**Protein content of Vibrio anguillarum cell pellets across growth and stress conditions [1-364 of 1094]**

Vibrio anguillarum is the Gram-negative fish pathogen that causes vibriosis in aquaculture. Cells were grown in rich salt medium to several culture densities, or in minimal medium with salmon serum and under conditions meant to mimic infection, such as oxidative stress and iron limitation. The cell pellet, separated from the culture supernatant, was lysed and its proteins measured, and this page pools all of these conditions.

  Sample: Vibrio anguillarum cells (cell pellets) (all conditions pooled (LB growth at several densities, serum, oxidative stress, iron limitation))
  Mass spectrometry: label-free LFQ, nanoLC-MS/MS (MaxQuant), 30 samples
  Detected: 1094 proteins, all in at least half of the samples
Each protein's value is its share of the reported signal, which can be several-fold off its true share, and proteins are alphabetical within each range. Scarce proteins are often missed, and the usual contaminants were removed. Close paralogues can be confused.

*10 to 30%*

| Gene | Name |
| --- | --- |
| VAA_00794 | Outer membrane protein U |

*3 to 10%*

| Gene | Name |
| --- | --- |
| VAA_01445 | Cold shock protein |
| VAA_02344 | Glyceraldehyde-3-phosphate dehydrogenase |

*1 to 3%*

| Gene | Description |
| --- | --- |
| deaD | ATP-dependent RNA helicase DeaD |
| eno | Enolase |
| tuf | Elongation factor Tu |
| VAA_00533 | Alkyl hydroperoxide reductase C |
| VAA_00663 | Glutamine synthetase |
| VAA_00964 | Cold shock protein |
| VAA_03368 | Superoxide dismutase |

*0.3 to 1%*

| Gene | Name |
| --- | --- |
| atpA | ATP synthase subunit alpha |
| dnaK | Chaperone protein DnaK |
| glyA | Serine hydroxymethyltransferase |
| groL | 60 kDa chaperonin |
| groS | 10 kDa chaperonin |
| pgk | Phosphoglycerate kinase |
| pnp | Polyribonucleotide nucleotidyltransferase |
| pyrF | Orotidine 5-phosphate decarboxylase |
| ribH | 6,7-dimethyl-8-ribityllumazine synthase |
| rplA | 50S ribosomal protein L1 |
| rplC | 50S ribosomal protein L3 |
| rplD | 50S ribosomal protein L4 |
| rplF | 50S ribosomal protein L6 |
| rplI | 50S ribosomal protein L9 |
| rplK | 50S ribosomal protein L11 |
| rplL | 50S ribosomal protein L7/L12 |
| rplR | 50S ribosomal protein L18 |
| rplS | 50S ribosomal protein L19 |
| rplT | 50S ribosomal protein L20 |
| rplU | 50S ribosomal protein L21 |
| rplY | 50S ribosomal protein L25 |
| rpoA | DNA-directed RNA polymerase subunit alpha |
| rpoZ | DNA-directed RNA polymerase subunit omega |
| rpsB | 30S ribosomal protein S2 |
| rpsF | 30S ribosomal protein S6 |
| rpsG | 30S ribosomal protein S7 |
| rpsH | 30S ribosomal protein S8 |
| rpsM | 30S ribosomal protein S13 |
| rpsO | 30S ribosomal protein S15 |
| rpsP | 30S ribosomal protein S16 |
| tig | Trigger factor |
| tsf | Elongation factor Ts |
| VAA_00184 | Fructose-bisphosphate aldolase |
| VAA_00635 | Transcription accessory protein (S1 RNA RNA binding domain) |
| VAA_00825 | ATP synthase beta chain |
| VAA_01083 | Phosphocarrier protein HPr |
| VAA_01084 | Phosphoenolpyruvate-protein phosphotransferase |
| VAA_01085 | PTS system, glucose-specific IIA component |
| VAA_01251 | Maltodextrin-binding protein |
| VAA_01618 | Transketolase |
| VAA_02221 | Glutaredoxin |
| VAA_02281 | Alanine dehydrogenase |
| VAA_02289 | 30S ribosomal protein S1 |
| VAA_02532 | Uncharacterized protein |
| VAA_02570 | Cold shock protein |
| VAA_02697 | Peptidyl-prolyl cis-trans isomerase |
| VAA_03184 | Formate C-acetyltransferase |
| VAA_03274 | Outer membrane protein |
| VAA_03409 | Dihydrolipoyllysine-residue succinyltransferase component of 2-oxoglutarate dehydrogenase complex |
| VAA_03469 | Flagellin |
| VAA_03534 | Outer membrane protein |

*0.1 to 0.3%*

| Gene | Protein |
| --- | --- |
| ackA | Acetate kinase |
| adk | Adenylate kinase |
| clpP | ATP-dependent Clp protease proteolytic subunit |
| cpoB | Cell division coordinator CpoB |
| dapA | 4-hydroxy-tetrahydrodipicolinate synthase |
| dksA | RNA polymerase-binding transcription factor DksA |
| efp | Elongation factor P |
| ffh | Signal recognition particle protein |
| frr | Ribosome-recycling factor |
| gcvH | Glycine cleavage system H protein |
| gcvP | Glycine dehydrogenase (decarboxylating) |
| gmhA | Phosphoheptose isomerase |
| gpmI | 2,3-bisphosphoglycerate-independent phosphoglycerate mutase |
| gpt | Xanthine-guanine phosphoribosyltransferase |
| grcA | Autonomous glycyl radical cofactor |
| greA | Transcription elongation factor GreA |
| grpE | Protein GrpE |
| hfq | RNA-binding protein Hfq |
| ilvC | Ketol-acid reductoisomerase (NADP(+)) |
| ilvD | Dihydroxy-acid dehydratase |
| infA | Translation initiation factor IF-1 |
| infB | Translation initiation factor IF-2 |
| kdsA | 2-dehydro-3-deoxyphosphooctonate aldolase |
| nfuA | Fe/S biogenesis protein NfuA |
| nusG | Transcription termination/antitermination protein NusG |
| pal | Peptidoglycan-associated protein |
| pckA | Phosphoenolpyruvate carboxykinase (ATP) |
| pgi | Glucose-6-phosphate isomerase |
| ppa | Inorganic pyrophosphatase |
| purA | Adenylosuccinate synthetase |
| purE | N5-carboxyaminoimidazole ribonucleotide mutase |
| purL | Phosphoribosylformylglycinamidine synthase |
| rpiA | Ribose-5-phosphate isomerase A |
| rplB | 50S ribosomal protein L2 |
| rplE | 50S ribosomal protein L5 |
| rplJ | 50S ribosomal protein L10 |
| rplM | 50S ribosomal protein L13 |
| rplN | 50S ribosomal protein L14 |
| rplO | 50S ribosomal protein L15 |
| rplP | 50S ribosomal protein L16 |
| rplQ | 50S ribosomal protein L17 |
| rplV | 50S ribosomal protein L22 |
| rplW | 50S ribosomal protein L23 |
| rplX | 50S ribosomal protein L24 |
| rpmA | 50S ribosomal protein L27 |
| rpmB | 50S ribosomal protein L28 |
| rpmC | 50S ribosomal protein L29 |
| rpmD | 50S ribosomal protein L30 |
| rpmE | 50S ribosomal protein L31 |
| rpoB | DNA-directed RNA polymerase subunit beta |
| rpoC | DNA-directed RNA polymerase subunit beta |
| rpsD | 30S ribosomal protein S4 |
| rpsE | 30S ribosomal protein S5 |
| rpsI | 30S ribosomal protein S9 |
| rpsJ | 30S ribosomal protein S10 |
| rpsK | 30S ribosomal protein S11 |
| rpsN | 30S ribosomal protein S14 |
| rpsQ | 30S ribosomal protein S17 |
| rpsR | 30S ribosomal protein S18 |
| rpsS | 30S ribosomal protein S19 |
| serC | Phosphoserine aminotransferase |
| sucC | Succinate--CoA ligase |
| tpiA | Triosephosphate isomerase |
| VAA_00125 | Peptidyl-prolyl cis-trans isomerase |
| VAA_00177 | Pyruvate kinase |
| VAA_00486 | Uncharacterized protein |
| VAA_00514 | 2Fe-2S ferredoxin |
| VAA_00518 | Iron-sulfur cluster assembly scaffold protein IscU |
| VAA_00614 | Thioredoxin |
| VAA_00740 | Pyruvate dehydrogenase E1 component |
| VAA_00741 | Acetyltransferase component of pyruvate dehydrogenase complex |
| VAA_00742 | Dihydrolipoyl dehydrogenase |
| VAA_00879 | Uncharacterized protein |
| VAA_01082 | Cysteine synthase |
| VAA_01354 | 6-phosphogluconate dehydrogenase, decarboxylating |
| VAA_01409 | Aminotransferase |
| VAA_01688 | Immunogenic protein |
| VAA_01832 | Putrescine-binding periplasmic protein |
| VAA_01868 | Aminopeptidase N |
| VAA_02203 | DNA-binding protein H-NS |
| VAA_02213 | Uncharacterized protein |
| VAA_02232 | Thioredoxin reductase |
| VAA_02294 | DNA-binding protein HU |
| VAA_02365 | Long-chain fatty acid transport protein |
| VAA_02373 | Uridine phosphorylase |
| VAA_02408 | Glutathione reductase |
| VAA_02498 | dTDP-6-deoxy-hex-4-ulose isomerase |
| VAA_02500 | dTDP-6-deoxy-D-xylo-hex-3-ulose 3-aminotransferase |
| VAA_02521 | UDP-glucuronate 4-epimerase |
| VAA_02545 | Biotin carboxyl carrier protein of acetyl-CoA carboxylase |
| VAA_02561 | Ornithine carbamoyltransferase |
| VAA_02660 | Peptidyl-prolyl cis-trans isomerase |
| VAA_02758 | Translation initiation inhibitor |
| VAA_03037 | Hypothetical cytosolic protein |
| VAA_03038 | Hypothetical cytosolic protein |
| VAA_03039 | Uncharacterized protein |
| VAA_03119 | Elongation factor P-like protein |
| VAA_03344 | Malonyl CoA-acyl carrier protein transacylase |
| VAA_03413 | Succinate dehydrogenase flavoprotein subunit |
| VAA_03424 | Flavodoxin |
| VAA_03432 | 3-oxoacyl-[acyl-carrier-protein] synthase |
| VAA_03467 | Flagellin |
| VAA_03510 | Flagellin |
| VAA_03511 | Flagellin |
| VAA_03568 | Chaperone protein skp |
| VAA_03662 | Protein Translation Elongation Factor G |
| VAA_03687 |  |
| VAA_03741 | Periplasmic serine endoprotease DegP-like |
| VAA_03750 | Type I secretion outer membrane |
| VAA_03971 | ATP synthase beta chain |
| VAA_04295 | Cold shock protein |

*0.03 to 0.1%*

| Gene | Description |
| --- | --- |
| accA | Acetyl-coenzyme A carboxylase carboxyl transferase subunit alpha |
| apt | Adenine phosphoribosyltransferase |
| arcA | Arginine deiminase |
| argD | Acetylornithine aminotransferase |
| aroK | Shikimate kinase |
| asd | Aspartate-semialdehyde dehydrogenase |
| asnS | Asparagine--tRNA ligase |
| aspS | Aspartate--tRNA ligase |
| atpC | ATP synthase epsilon chain |
| atpF | ATP synthase subunit b |
| atpG | ATP synthase gamma chain |
| atpH | ATP synthase subunit delta |
| bamA | Outer membrane protein assembly factor BamA |
| bamB | Outer membrane protein assembly factor BamB |
| betB | NAD/NADP-dependent betaine aldehyde dehydrogenase |
| carB | Carbamoyl-phosphate synthase large chain |
| clpB | Chaperone protein ClpB |
| clpX | ATP-dependent Clp protease ATP-binding subunit ClpX |
| csrA | Translational regulator CsrA |
| cyaY | Iron-sulfur cluster assembly protein CyaY |
| dapB | 4-hydroxy-tetrahydrodipicolinate reductase |
| def | Peptide deformylase |
| deoD | Purine nucleoside phosphorylase DeoD-type |
| ectC | L-ectoine synthase |
| fabV | Enoyl-[acyl-carrier-protein] reductase |
| fatA | Ferric-anguibactin receptor FatA |
| folE | GTP cyclohydrolase 1 |
| ftsZ | Cell division protein FtsZ |
| fur | Ferric uptake regulation protein |
| fusA | Elongation factor G |
| glgC | Glucose-1-phosphate adenylyltransferase |
| glmM | Phosphoglucosamine mutase |
| gltX | Glutamate--tRNA ligase |
| guaB | Inosine-5-monophosphate dehydrogenase |
| hemL | Glutamate-1-semialdehyde 2,1-aminomutase |
| hldD | ADP-L-glycero-D-manno-heptose-6-epimerase |
| hslV | ATP-dependent protease subunit HslV |
| htpG | Chaperone protein HtpG |
| ihfA | Integration host factor subunit alpha |
| ileS | Isoleucine--tRNA ligase |
| ilvE | Branched-chain-amino-acid aminotransferase |
| iscS | Cysteine desulfurase IscS |
| kbl | 2-amino-3-ketobutyrate coenzyme A ligase |
| leuB | 3-isopropylmalate dehydrogenase |
| lolA | Outer-membrane lipoprotein carrier protein |
| lon | Lon protease |
| lptA | Lipopolysaccharide export system protein LptA |
| luxS | S-ribosylhomocysteine lyase |
| lysS | Lysine--tRNA ligase |
| metK | S-adenosylmethionine synthase |
| mtnN | 5-methylthioadenosine/S-adenosylhomocysteine nucleosidase |
| ndk | Nucleoside diphosphate kinase |
| nqrA | Na(+)-translocating NADH-quinone reductase subunit A |
| nqrF | Na(+)-translocating NADH-quinone reductase subunit F |
| nusA | Transcription termination/antitermination protein NusA |
| nusB | Transcription antitermination protein NusB |
| panB | 3-methyl-2-oxobutanoate hydroxymethyltransferase |
| pdxJ | Pyridoxine 5-phosphate synthase |
| pfkA | ATP-dependent 6-phosphofructokinase |
| pgl | 6-phosphogluconolactonase |
| ppnP | Pyrimidine/purine nucleoside phosphorylase |
| proQ | RNA chaperone ProQ |
| proS | Proline--tRNA ligase |
| prs | Ribose-phosphate pyrophosphokinase |
| purD | Phosphoribosylamine--glycine ligase |
| purT | Formate-dependent phosphoribosylglycinamide formyltransferase |
| pyrC | Dihydroorotase |
| queA | S-adenosylmethionine:tRNA ribosyltransferase-isomerase |
| rho | Transcription termination factor Rho |
| rne | Ribonuclease E |
| rpe | Ribulose-phosphate 3-epimerase |
| rpmF | 50S ribosomal protein L32 |
| rpmG | 50S ribosomal protein L33 |
| rpsC | 30S ribosomal protein S3 |
| rpsL | 30S ribosomal protein S12 |
| rpsT | 30S ribosomal protein S20 |
| rpsU | 30S ribosomal protein S21 |
| rraA | Regulator of ribonuclease activity A |
| rraB | Regulator of ribonuclease activity B |
| rsfS | Ribosomal silencing factor RsfS |
| secB | Protein-export protein SecB |
| serS | Serine--tRNA ligase |
| sucD | Succinate--CoA ligase |
| tal | Transaldolase |
| tyrS | Tyrosine--tRNA ligase |
| upp | Uracil phosphoribosyltransferase |
| VAA_00004 | Uncharacterized protein |
| VAA_00172 | Uncharacterized protein |
| VAA_00180 | Uncharacterized protein |
| VAA_00210 | Xaa-Pro aminopeptidase |
| VAA_00224 | Pas_Saposin domain-containing protein |
| VAA_00238 | Probable transcriptional regulatory protein VAA_00238 |
| VAA_00374 | Tas protein |
| VAA_00506 | TPR_21 domain-containing protein |
| VAA_00512 | Peptidase B |
| VAA_00517 | Iron-binding protein IscA |
| VAA_00554 | Ferritin |
| VAA_00577 | Delta-aminolevulinic acid dehydratase |
| VAA_00580 | Cytochrome c4 |
| VAA_00592 | Cytochrome c5 |
| VAA_00594 |  |
| VAA_00595 | Dipeptide-binding protein |
| VAA_00662 | GTP-binding protein TypA/BipA |
| VAA_00699 | Sulfate-binding protein |
| VAA_00745 | Carbonic anhydrase |
| VAA_00761 | Aconitate hydratase B |
| VAA_00768 | Iron(III)-binding protein |
| VAA_00796 | Hypothetical RNA binding protein |
| VAA_00852 | Small heat shock protein |
| VAA_00897 | Glycine betaine/L-proline-binding protein |
| VAA_01001 | Glycine cleavage system T protein |
| VAA_01069 | Translation initiation factor IF-3 |
| VAA_01105 | Uncharacterized protein |
| VAA_01149 | Lipoprotein |
| VAA_01155 | AMP nucleosidase |
| VAA_01300 | Phosphate-binding protein |
| VAA_01313 | Glycerophosphoryl diester phosphodiesterase |
| VAA_01371 |  |
| VAA_01420 | Uncharacterized protein |
| VAA_01430 | Fumarate hydratase class I |
| VAA_01514 | Low-specificity L-threonine aldolase |
| VAA_01541 | UPF0265 protein VAA_01541 |
| VAA_01611 | Hypothetical exported protein |
| VAA_01633 | NAD(FAD)-utilizing dehydrogenase |
| VAA_01635 | Regulator of nucleoside diphosphate kinase |
| VAA_01667 | Probable Fe(2+)-trafficking protein |
| VAA_01685 | Malate dehydrogenase |
| VAA_01739 | Single-stranded DNA-binding protein |
| VAA_01744 | Magnesium transporter MgtE |
| VAA_01781 | Thiol:disulfide interchange protein |
| VAA_01831 | Putrescine-binding periplasmic protein |
| VAA_01888 | General L-amino acid-binding protein |
| VAA_02068 | Uncharacterized protein |
| VAA_02142 | Pyrophosphate phospho-hydrolase |
| VAA_02149 | Uncharacterized protein |
| VAA_02189 | Cold shock-like protein CspD |
| VAA_02190 | Isocitrate dehydrogenase |
| VAA_02217 | Uncharacterized protein |
| VAA_02280 | Leucine-responsive regulatory protein |
| VAA_02293 | Peptidylprolyl isomerase |
| VAA_02352 | Nucleoid-associated protein VAA_02352 |
| VAA_02381 | Molybdenum cofactor biosynthesis protein B |
| VAA_02411 | Oligopeptidase A |
| VAA_02476 | dTDP-glucose 4,6-dehydratase |
| VAA_02479 | dTDP-4-dehydrorhamnose 3,5-epimerase |
| VAA_02490 | CDP-4-dehydro-6-deoxy-D-glucose 3-dehydratase |
| VAA_02499 | dTDP-D-Fucp3N acetyltransferase |
| VAA_02535 | Phosphoribosylaminoimidazolecarboxamide formyltransferase |
| VAA_02584 | NADP-dependent malic enzyme |
| VAA_02602 | Uncharacterized protein |
| VAA_02625 | Peroxiredoxin |
| VAA_02709 | 2,3-cyclic-nucleotide 2-phosphodiesterase/3-nucleotidase |
| VAA_02753 | Toluene transport system Ttg2F protein |
| VAA_02861 | UPF0319 protein VAA_02861 |
| VAA_02899 | Hypothetical exported protein |
| VAA_03000 | Ferric anguibactin-binding protein |
| VAA_03088 | Uncharacterized protein |
| VAA_03108 | Phenylalanine--tRNA ligase |
| VAA_03167 | Peptidyl-prolyl cis-trans isomerase |
| VAA_03181 | Lysine-arginine-ornithine-binding protein |
| VAA_03198 | UPF0434 protein VAA_03198 |
| VAA_03214 | Putative lipoprotein |
| VAA_03218 | Adenosine 5-monophosphoramidase |
| VAA_03240 | ABC transporter substrate-binding protein |
| VAA_03250 |  |
| VAA_03259 | Acyl carrier protein |
| VAA_03265 | Histidine ammonia-lyase |
| VAA_03341 | 3-oxoacyl-[acyl-carrier-protein] synthase 2 |
| VAA_03343 | 3-oxoacyl-[acyl-carrier-protein] reductase |
| VAA_03354 | Aldehyde-alcohol dehydrogenase |
| VAA_03367 | Glutaredoxin |
| VAA_03382 |  |
| VAA_03386 | Phosphorelay protein LuxU |
| VAA_03416 | Citrate synthase |
| VAA_03420 | Phosphoglucomutase |
| VAA_03434 | Acyl carrier protein phosphodiesterase |
| VAA_03448 | Flagellar motor switch protein FliN |
| VAA_03472 | Dyp-type peroxidase family protein |
| VAA_03491 | Arsenate reductase |
| VAA_03520 | Flagellar hook protein FlgE |
| VAA_03557 |  |
| VAA_03619 | Uncharacterized protein |
| VAA_03625 | Outer membrane protein ompK |
| VAA_03682 | Threonine synthase |
| VAA_03692 | Glutamate synthase |
| VAA_03733 | Stringent starvation protein A |
| VAA_03748 | ADP-ribose diphosphatase |
| VAA_03794 | 2-oxoglutarate reductase |
| VAA_04068 | DUF1508 domain-containing protein |
| VAA_04309 | DNA gyrase subunit A |
| zapB | Cell division protein ZapB |
| zwf | Glucose-6-phosphate 1-dehydrogenase |

The major outer membrane porin OmpU leads the list, followed by a cold shock protein, glyceraldehyde-3-phosphate dehydrogenase and elongation factor Tu. Many ribosomal proteins, glycolytic enzymes and the GroEL/GroES and DnaK chaperones also rank near the top, as expected for growing bacteria. The peroxide-detoxifying alkyl hydroperoxide reductase C and superoxide dismutase are also among the most abundant proteins. Values are each protein's share of the total measured intensity, not absolute amounts.